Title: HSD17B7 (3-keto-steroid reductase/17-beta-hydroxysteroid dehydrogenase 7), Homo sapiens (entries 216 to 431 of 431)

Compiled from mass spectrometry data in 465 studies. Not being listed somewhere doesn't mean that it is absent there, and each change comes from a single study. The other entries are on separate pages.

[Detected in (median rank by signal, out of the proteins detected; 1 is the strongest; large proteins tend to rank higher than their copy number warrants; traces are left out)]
SK-N-BE(2) cells (Homo sapiens with Human alphaherpesvirus 3) [no. 3800 of 5600 (1 study)]
memory T cells [no. 3800 of 5500 (1 study)]
K562 cells [no. 4400 of 7300 (10 studies, middle half 3000 to 4600)]
iPSC-derived neuronal cells [no. 4500 of 7600 (1 study)]
microglia [no. 4300 of 7200 (1 study)]
monocyte-derived macrophages [no. 4100 of 6300 (2 studies, 3700 to 4400)]
breast [no. 4400 of 7300 (1 study)]
MCF-7 cells [no. 4500 of 7900 (6 studies, 3200 to 6100)]
ARPE-19 cells [no. 4700 of 8300 (1 study)]
melanoma cells [no. 4400 of 7400 (1 study)]
ovarian tumor [no. 4800 of 8900 (1 study)]
transplanted colon organoids [no. 4200 of 6700 (1 study)]
MOLT-4 cells [no. 4000 of 6100 (1 study)]
HMy2.C1R cells [no. 4500 of 7700 (1 study)]
D283 Med cells [no. 5100 of 9600 (1 study)]
jejunal mucosa [no. 4200 of 6400 (1 study)]
liver endothelial cells [no. 4800 of 8400 (1 study)]
kidney tubular epithelial cells [no. 5000 of 9200 (1 study)]
iPSC-derived cardiomyocytes [no. 4100 of 6200 (3 studies, 3800 to 4200)]
gastric cancer cell lines [no. 4500 of 7500 (1 study)]
RS4;11 cells [no. 4000 of 5800 (1 study)]
QBI-293 cells [no. 4400 of 7000 (1 study)]
HEK293 Flp-In cells [no. 4900 of 8400 (1 study)]
urothelial cells [no. 4600 of 7500 (1 study)]
SK-MEL-28 cells [no. 5500 of 11000 (1 study)]
hepatic stellate cells [no. 4300 of 6400 (1 study)]
A549-hACE2 cells [no. 4400 of 6700 (1 study)]
BE(2)-C cells [no. 4600 of 7400 (1 study)]
U2OS cells [no. 4400 of 6600 (5 studies, 1600 to 4500)]
SW480 cells [no. 4900 of 8200 (4 studies, 4700 to 5200)]
293T cells [no. 4700 of 7600 (1 study)]
urothelial cells (Homo sapiens with BK polyomavirus) [no. 4700 of 7500 (1 study)]
embryonic stem cells [no. 4600 of 7200 (5 studies, 1800 to 4700)]
cultured breast cell line [no. 4500 of 6900 (1 study)]
293T cells (Homo sapiens with Severe acute respiratory syndrome coronavirus 2) [no. 4700 of 7600 (1 study)]
lung endothelial cells [no. 5000 of 8500 (1 study)]
A549-hACE2 cells (Homo sapiens with Severe acute respiratory syndrome coronavirus 2) [no. 4500 of 6700 (1 study)]
lung [no. 5200 of 8800 (3 studies, 3000 to 5200)]
NALM-6 cells [no. 5000 of 8100 (1 study)]
Merkel cell carcinoma xenograft tumor (Homo sapiens with Mus musculus) [no. 5700 of 11000 (1 study)]
hTERT RPE-1 cells [no. 4700 of 7100 (1 study)]
MV4-11 cells [no. 4800 of 7400 (3 studies, 3800 to 4800)]
prefrontal cortex [no. 5100 of 8500 (1 study)]
cardiac endothelial cells [no. 5100 of 8400 (1 study)]
cardiac organoids [no. 4500 of 6600 (1 study)]
iPSC-derived macrophages [no. 5400 of 9100 (1 study)]
KM12SM cells [no. 4600 of 6700 (1 study)]
colorectal tumor [no. 5700 of 10000 (1 study)]
blood outgrowth endothelial cells [no. 5200 of 8300 (1 study)]
leukemic stem/progenitor cells [no. 5000 of 7800 (1 study)]
SW1990 cells [no. 4800 of 7000 (1 study)]
EBC-1 cells [no. 4900 of 7100 (1 study)]
HUVEC [no. 5300 of 8500 (3 studies, 4200 to 5400)]
endothelial colony forming cells [no. 5300 of 8300 (1 study)]
MEL202 R625G-DEG cells [no. 5200 of 7900 (1 study)]
HMC3 cells [no. 5300 of 8100 (2 studies, 5200 to 5400)]
NCI-H2030 cells [no. 5200 of 7900 (1 study)]
brain endothelial cells [no. 5500 of 8500 (1 study)]
NCI-H929 cells [no. 5500 of 8500 (1 study)]
LM2 cells [no. 5100 of 7400 (1 study)]
SK-MEL-2 cells [no. 5400 of 8000 (1 study)]
kidney endothelial cells [no. 5600 of 8500 (1 study)]
aortic endothelial cells [no. 5600 of 8600 (1 study)]
foreskin fibroblasts [no. 5800 of 9000 (1 study)]
BLM cells [no. 5400 of 7700 (1 study)]
BT-20 cells [no. 5600 of 8100 (1 study)]
mobilized peripheral blood CD34+ cells [no. 5700 of 8300 (1 study)]
lymphoma cell lines [no. 6000 of 9100 (1 study)]
1321N1 cells [no. 6700 of 11000 (1 study)]
SNU-C5 cells (Homo sapiens with Escherichia coli) [no. 6400 of 9100 (1 study)]

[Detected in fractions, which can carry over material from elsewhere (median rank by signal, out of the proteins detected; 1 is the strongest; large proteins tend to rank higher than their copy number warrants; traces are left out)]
THP-1 macrophages, lipid droplets [no. 58 of 1600 (1 study)]
SUM159PT cells, lipid droplets [no. 140 of 620 (1 study)]
RT4 cells, amyloid fraction [no. 260 of 1300 (1 study)]
lung adenocarcinoma cell lines, membranes [no. 560 of 2200 (1 study)]
IMR-5 cells, plasma membrane [no. 830 of 4500 (1 study)]
HEK293T cells, REEP5-positive ER membrane vesicles [no. 860 of 3700 (1 study)]
HEK293 cells, mitochondria [no. 1200 of 7000 (2 studies, 950 to 1600)]
neuroblastoma xenograft, plasma membrane [no. 1000 of 4400 (1 study)]
NB-EBC1 cells, plasma membrane [no. 1100 of 5000 (1 study)]
PC-3 cells, membranes [no. 1200 of 4600 (1 study)]
retinal pigment epithelium, mitochondria-enriched fraction [no. 1200 of 4100 (1 study)]
liver, microsomes [no. 1100 of 3800 (1 study)]
metastatic melanoma tissue, extracellular vesicles [no. 1600 of 6000 (1 study)]

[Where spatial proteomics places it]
endoplasmic reticulum [HEK293 cells, iNeurons, CFBE41o- cells, A549 cells]
endoplasmic reticulum, including peroxisome [HCC827 cells, NCI-H322 cells]

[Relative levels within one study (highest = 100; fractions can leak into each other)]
HCC1569 cells 100, HCC70 cells 98, LCC2 cells 66, HCC1937 cells 65, down to SK-BR-3 cells 36
hepatocytes 100, Kupffer cells 11, liver sinusoidal endothelial cells 8, hepatic stellate cells 4
induced pluripotent stem cells 100, embryoid bodies 64, foreskin fibroblasts 23
induced pluripotent stem cells 100, HT-29 cells 36, RKO cells 22
embryonic stem cells 100, embryoid bodies 73, foreskin fibroblasts 52
SH-4 cells 100, SK-MEL-1 cells 53, G-361 cells 50, A375 cells 24, down to RPMI-7951 cells 14
COR-L24 cells 100, KYSE-270 cells 71, TT cells 70, SU.86.86 cells 24
induced pluripotent stem cells 100, iPSC-derived endothelial cells 40, HUVEC 27
PLC/PRF/5 cells 100, HepG2 cells 41, HuH-6 cells 39, Huh7 cells 38, down to HLE cells 11
Jurkat cells 100, A431 cells 43, K562 cells 38, NCI-H2030 cells 36, down to LPS141 cells 15
PLC/PRF/5 cells 100, HepG2 cells 41, Huh-6 cells 39, Huh7 cells 38, down to HLE cells 11
fractions of HEK293T cells: REEP5-positive ER membrane vesicles 100, microsomes 13, whole 5
fractions of HEK293T cells: SEC61b-positive ER membrane vesicles 100, microsomes 32, whole 13
fractions of MDA-MB-231 cells: blebbisomes 100, motile vesicles 73, large extracellular vesicles 29, small extracellular vesicles 29

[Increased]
human 1BR3-hTERT immortalized fibroblasts | 6 Gy irradiation (48 h) vs untreated, in PBRM1 knockout cells | 1.5-fold (n=2)
human 22Rv1 prostate cancer cells vs human RWPE-1 benign prostate epithelial cells | 22Rv1 prostate cancer cells vs benign RWPE-1 cells, both in MEM | 2.8-fold (n=3)
human A375 melanoma cells | gemcitabine plus JNK-IN-8 vs gemcitabine alone | 1.9-fold (n=3)
human A549-ACE2 cells | DZNep vs vehicle, mock-infected | quantified only in mock DZNep (n=4)
adrenal gland tissue from children | adrenocortical tumour vs normal adrenal tissue | 2.1-fold (n=32)
human acute myeloid leukaemia cells | TGS1 knockdown vs control shRNA | 1.6-fold (n=3)
human ASC/TERT1 adipose-derived mesenchymal stem cells carrying an empty vector | osteogenic induction for 14 days vs growth medium (day 0), mock control cells | 1.7-fold (n=3)
primary B cells isolated from human peripheral blood and cultured | EBV infection (2 days) vs uninfected | 1.6-fold (n=3)
primary B cells isolated from human peripheral blood and cultured | EBV infection (7 days) vs uninfected | 1.3-fold (n=3)
primary B cells isolated from human peripheral blood and cultured | EBV infection (14 days) vs uninfected | 1.5-fold (n=3)
primary B cells isolated from human peripheral blood and cultured | EBV infection (28 days) vs uninfected | 1.5-fold (n=3)
human bone marrow-derived mesenchymal stromal cells expanded in culture | adipogenic differentiation (14 days) vs undifferentiated | quantified only in Adipocytes (n=5)
surgically resected breast tissue from patients with triple-negative breast cancer | triple-negative breast tumor vs matched adjacent non-tumor tissue | 2.1-fold (n=9)
human C3A hepatocellular carcinoma cells | 3D culture vs 2D culture | 1.5-fold (n=3)
primary human intrahepatic cholangiocytes grown in culture | 1 µM Compound X (18 h) vs DMSO vehicle | 1.6-fold (n=3)
primary human intrahepatic cholangiocytes grown in culture | 3 µM Compound X (18 h) vs DMSO vehicle | 1.6-fold (n=3)
extracellular vesicles isolated from the interstitium of human colon tissue | colon tumour vs non-tumour mucosa | 2.2-fold (n=10)
differentiated epithelial cells of human colon organoids grown in vitro vs stem cells of human colon organoids grown in vitro | differentiated cells vs stem cells | 1.6-fold (n=3)
cultured human cells (FamC set) | Torin plus ATR inhibitor vs Torin alone | 1.3-fold (n=4)
cultured human cells (FamB set) | Torin plus ATR inhibitor vs Torin alone | 1.6-fold (n=4)
adipocytes differentiated in culture from stromal vascular fraction cells of human subcutaneous adipose tissue | rosiglitazone vs solvent control | 5.1-fold (n=7)
human Hap1 cells | chloroquine vs untreated | 1.6-fold (n=2)
human HCT116 cells with auxin-inducible degron-tagged UPF1 | auxin-induced UPF1 depletion (18 h) vs DMSO | 1.6-fold (n=5)
human HCT116 cells with auxin-inducible degron-tagged UPF1 | auxin-induced UPF1 depletion (24 h) vs DMSO | 1.7-fold (n=4)
human HCT116 colorectal cancer cells | CSC-enriched spheroids in serum-free 3D culture vs adherent parental cells in serum-containing medium | 2-fold (n=3)
human Flp-In T-REx HEK293 cells inducibly expressing V5-FLAG-tagged GCase or empty vector | E326K GCase overexpression vs empty vector | 1.8-fold (n=2)
human Flp-In T-REx HEK293 cells inducibly expressing V5-FLAG-tagged GCase or empty vector | L444P GCase overexpression vs empty vector | 1.4-fold (n=2)
proliferative early-passage human IMR90 lung fibroblasts | serum starvation (0.01% FBS, 1 day) vs complete medium | 2.6-fold (n=3)
H9 human embryonic stem cells differentiating into induced neurons by NGN2 induction | day 2 vs day 0 of neuronal differentiation | 1.4-fold (n=2)
human H9 embryonic stem cell-derived induced neurons at day 20 of differentiation | ATG12 knockout vs wild type | 1.5-fold (n=4)
human induced pluripotent stem cells 201B7 vs human dermal fibroblasts HDF1388 in culture | iPSC 201B7 vs parental dermal fibroblasts | 1.9-fold (n=3)
human KOLF2.1J iPSCs differentiated into neurons in culture | day 7 of neuronal differentiation vs undifferentiated iPSCs | 1.6-fold (n=5)
human KOLF2.1J iPSCs differentiated into neurons in culture | day 21 of neuronal differentiation vs undifferentiated iPSCs | 1.5-fold (n=5)
human NGN3-inducible iPSC-derived neurons (NGN3m line) differentiated in culture | day 1 vs day 0 of doxycycline-induced NGN3 differentiation | 1.5-fold (n=3)
human NGN3-inducible iPSC-derived neurons (NGN3m line) differentiated in culture | day 5 vs day 0 of doxycycline-induced NGN3 differentiation | 1.6-fold (n=3)
human Ff-I01 iPSCs differentiated into hepatocyte-like cells in 2D culture | day 9 of differentiation vs day 0 iPSCs | 1.4-fold (n=3)
human Ff-I01 iPSCs differentiated into hepatocyte-like cells in 2D culture | day 13 of differentiation vs day 0 iPSCs | 1.7-fold (n=3)
human K562 leukemia cells | CDS2 knockout vs control sgRNA | 1.8-fold (n=4)
lysosomes isolated by Lyso-IP from human K562 CRISPRi cells (total lysosomal extract) | ATP6V1E1 knockdown vs non-targeting control | 2.6-fold (n=3)
human KGN granulosa tumor cells | 50 µM forskolin (24 h) vs ethanol solvent control | 1.5-fold (n=3)
fresh-frozen tumour tissue from patients with liver or bile duct cancers | hepatocellular carcinoma vs intrahepatic cholangiocarcinoma on normal liver | 4.4-fold (n=6)
human LUHMES cells differentiated towards neurons in culture | day 15 of differentiation vs day 0, wild type | 1.6-fold (n=3)
human LX2 hepatic stellate cells | A-83-01 vs no inhibitor, both with TGFb | 1.5-fold (n=3)
human MCF7 breast cancer cells | long-term estrogen deprivation vs parental regular medium | 1.6-fold (n=3)
human MDA-MB-231 breast cancer cells | palbociclib (7 days) vs DMSO, in serum-containing medium | 2.1-fold (n=2)
human MDA-MB-231 breast cancer cells | palbociclib (7 days) vs DMSO, serum-free medium for the last 24 h | 1.6-fold (n=3)
primary human myotubes differentiated in culture from skeletal muscle myoblasts in serum-free medium | IGF1 supplementation vs none, day 3 of differentiation | 4.2-fold (n=4)
primary human myotubes differentiated in culture from skeletal muscle myoblasts in serum-free medium | IGF1 supplementation vs none, day 5 of differentiation | 2.1-fold (n=4)
primary human myotubes differentiated in culture from skeletal muscle myoblasts in serum-free medium | day 10 vs day 1 of differentiation, without IGF1 | 3-fold (n=4)
primary human myotubes differentiated in culture from skeletal muscle myoblasts in serum-free medium | day 10 vs day 1 of differentiation, with IGF1 | 3.4-fold (n=4)
human NCI-H2030 lung cancer cells | CDS2 knockout vs control sgRNA | 2.2-fold (n=4)
human OMM2.5 uveal melanoma cells expressing Cas9 with a doxycycline-inducible CDS2 sgRNA | doxycycline-induced CDS2 knockout vs DMSO vehicle | 1.6-fold (n=3)
human pancreatic ductal adenocarcinoma cells | JWJ-01-306 (5 days) vs DMSO | 2.2-fold (n=3)
human pancreatic ductal adenocarcinoma cells | sotorasib plus JWJ-01-306 vs sotorasib alone (5 days) | 2.3-fold (n=3)
pancreatic cells differentiated in vitro from human embryonic stem cell line HUES8 | day 59 duct-like organoids vs day 13 pancreatic progenitors | 1.3-fold (n=3)
human PaTu-8988T pancreatic cancer cells | 5 uM brequinar (24 h) vs DMSO | 1.4-fold (n=3)
human PC-3 prostate cancer cells | long-term zinc treatment vs untreated | 2.7-fold (n=3)
human ReNcell neural stem cells differentiated into neurons | day 18 vs day 0 of neuronal induction, 3D culture | 1.4-fold (n=2)
human RPE1 cells arrested in G1 with palbociclib | palbociclib alone (enlarged) vs palbociclib plus Torin1 for 6 days | 1.4-fold (n=3)
in vitro differentiated human SGBS adipocytes | rosiglitazone vs DMSO (8 days) | 1.5-fold (n=3)
human SH-SY5Y neuroblastoma cells | retinoic acid in 10% FBS for 6 days vs undifferentiated | 2.2-fold (n=3)
human SH-SY5Y neuroblastoma cells | retinoic acid then retinoic acid plus TPA in 10% FBS for 6 days vs undifferentiated | 2.2-fold (n=3)
human SH-SY5Y neuroblastoma cells | retinoic acid in 3% FBS for 6 days vs undifferentiated | 2.7-fold (n=3)
human SH-SY5Y neuroblastoma cells | retinoic acid then retinoic acid plus TPA in 3% FBS for 6 days vs undifferentiated | 3.1-fold (n=3)
human SK-MEL-2 melanoma cells | CDS2 knockout vs control sgRNA | 2.4-fold (n=4)
human WERI-RB1 retinoblastoma cells | etoposide-resistant WERI-ETOR vs parental WERI-RB1 | 1.6-fold (n=5)

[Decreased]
human Calu-3 cells | SARS-CoV-2 infection (24 h) vs mock | 1.6-fold (n=3)
human CHLA-25 Ewing sarcoma cells with doxycycline-inducible EWSR1-ERG shRNA | doxycycline-induced EWSR1-ERG knockdown vs untreated | 1.5-fold (n=3)
cultured human cells (FamC set) | Torin vs DMSO | 1.5-fold (n=4)
cultured human cells (FamB set) | Torin vs DMSO | 1.3-fold (n=4)
human neural stem cells differentiated in culture for 14 days vs human neural stem cells in culture | 14 days of differentiation (PBS) vs undifferentiated | 1.6-fold (n=3)
human neocortex-derived neuroepithelial stem cell cultures | 30 days of differentiation vs undifferentiated stem cells | 1.9-fold (n=3)
human neocortex-derived neuroepithelial stem cell cultures | 60 days of differentiation vs undifferentiated stem cells | 1.8-fold (n=3)
human neocortex-derived neuroepithelial stem cell cultures | 90 days of differentiation vs undifferentiated stem cells | 2.8-fold (n=3)
embryoid bodies differentiated from human hi12 iPSCs vs human hi12 induced pluripotent stem cells | embryoid bodies vs iPSCs | 1.5-fold (n=3)
embryoid bodies differentiated from human HS980 embryonic stem cells vs human HS980 embryonic stem cells | embryoid body differentiation vs undifferentiated stem cells | 1.4-fold (n=3)
human GSC456 glioblastoma stem cells | YRDC knockdown vs control knockdown, both in high threonine medium | 1.5-fold (n=4)
human HCT116 cells | indisulam (24 h) vs DMSO | 2-fold (n=6)
human HEK293T cells | NDUFS2 knockout vs wild type | 1.8-fold (n=3)
3D spheroids of primary human hepatocytes | serum-free substitute vs fetal bovine serum at seeding, 2 weeks culture | 1.6-fold (n=4)
human HL-60 clone 15 cells | sodium butyrate (0.5 mM, 5 days) vs undifferentiated | 2.1-fold (n=4)
human HL-60 clone 15 cells | sodium butyrate plus IL-5 (5 days) vs undifferentiated | 1.5-fold (n=4)
human HT-29 colorectal adenocarcinoma cells | 25 µM mitragynine (24 h) vs DMSO vehicle | 1.7-fold (n=5)
human HT-29 colorectal adenocarcinoma cells | 50 µM mitragynine (24 h) vs DMSO vehicle | 1.7-fold (n=5)
induced hepatocytes differentiated from human iPSCs in culture vs human induced pluripotent stem cells | induced hepatocytes vs iPSCs, both control | quantified only in iPSC control (n=5)
human hiPSC-derived Ngn2-induced neurons vs human hiPSCs | Ngn2-induced neurons (18 days) vs hiPSCs | 1.7-fold (n=2)
H9 human embryonic stem cells differentiating into induced neurons by NGN2 induction | day 6 vs day 0 of neuronal differentiation | 1.4-fold (n=2)
human iPSC-derived endothelial cells vs human induced pluripotent stem cells | iPSC-derived endothelial cells (day 21) vs undifferentiated iPSCs | 2.4-fold (n=3)
human jejunal enteroids derived from adult stem cells | apical-out suspension culture vs Matrigel culture, both in differentiation medium for 6 days | 1.9-fold (n=4)
human JMSU1 bladder cancer cells | erdafitinib-resistant vs parental | 1.8-fold (n=3)
hSYN1::dTomato-positive cells FACS-sorted from telencephalic organoids grown from human H9 dual reporter stem cells | day 120 vs day 40 in hSYN1::dTomato+ neurons | 1.5-fold (n=3)
human PaTu-8902 pancreatic cancer cells | 500 nM brequinar (7 days) vs DMSO | 1.3-fold (n=3)
human PaTu-8902 pancreatic cancer cells | 5 uM brequinar (7 days) vs DMSO | 1.6-fold (n=3)
human PSN1 pancreatic cancer cells | JNJ-64619178 plus indisulam (96 h) vs DMSO | 1.6-fold (n=8)
human SH-SY5Y neuroblastoma cells | retinoic acid (7 days) vs vehicle | quantified only in vehicle 7 d (n=3)
human pluripotent stem cells differentiating into cerebral organoids | 4 days vs 0 min of differentiation | 1.3-fold (n=4)
human SW620 colorectal adenocarcinoma cells vs human SW480 colorectal adenocarcinoma cells | SW620 vs SW480 cells | 1.4-fold (n=3)

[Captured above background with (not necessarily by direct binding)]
GFP pull-downs from human cultured epithelial cells | TXNDC15-GFP pull-down vs control IP | 28-fold (n=2)
anti-FLAG pull-downs from mitochondria of human HEK293T cells | TOMM22-FLAG pull-down vs empty vector pull-down, both after tBu-PhoX crosslinking | 11-fold (n=5)
human HEK293T cells expressing EMC3-mScarlet epitope-tag constructs | ER-tag anti-HA IP vs control-tag IP | quantified only in ER IP (n=3)

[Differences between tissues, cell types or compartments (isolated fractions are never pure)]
Homo sapiens CD4+ T cells | membrane/organelle fraction vs cytosol, resting cells | 3.4-fold higher (n=3)
Homo sapiens | cultured fibroblasts vs cultured keratinocytes | 5.9-fold lower (n=5)
Homo sapiens | fibroblasts vs iPSCs | 4.2-fold lower (n=3)
Homo sapiens | foreskin fibroblasts vs H9 embryonic stem cells | 1.6-fold lower (n=3)
Homo sapiens | foreskin fibroblasts vs HS980 embryonic stem cells | 1.9-fold lower (n=3)
human HEK293T cells expressing cleavable epitope-tagged REEP5 | microsomes vs cell lysate | 2.2-fold higher (n=3)
Homo sapiens | hepatic stellate cells vs hepatocytes | 26-fold lower (n=3)
Homo sapiens | HT-29 cells vs iPSCs | 2.8-fold lower (n=3)
Homo sapiens | HUVECs vs iPSCs | 3.6-fold lower (n=3)
Homo sapiens | hiPS cells vs HEK293 cells, both carrying inducible KRAB-dCas9 | 4.6-fold higher (n=3)
Homo sapiens | liver sinusoidal endothelial cells vs hepatocytes | 11-fold lower (n=3)
extracellular vesicles from human MDA-MB-231 breast cancer cells | MoVes vs small EVs | 2.6-fold higher (n=3)
Homo sapiens | hSYN1::dTomato+ neurons vs SOX2::EGFP+ progenitors at day 60 | 1.3-fold higher (n=3)
Homo sapiens | hSYN1::dTomato+ neurons vs SOX2::EGFP+ progenitors at day 90 | 1.3-fold higher (n=3)
Homo sapiens | RKO cells vs iPSCs | 4.5-fold lower (n=3)

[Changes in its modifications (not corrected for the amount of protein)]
K321 acetylation (P56937): human HAP1 cells | HDAC2 knockout with catalytically inactive HDAC2 vs wild type | 1.6-fold higher (n=3)
K321 GlyGly(K) remnant of ubiquitin and ISG15 conjugation (P56937): lipid droplets isolated from oleic acid-treated, Mycobacterium tuberculosis-infected human THP-1 macrophages | ISG15 knockdown vs control | quantified only in ISG15 knockdown (n=3)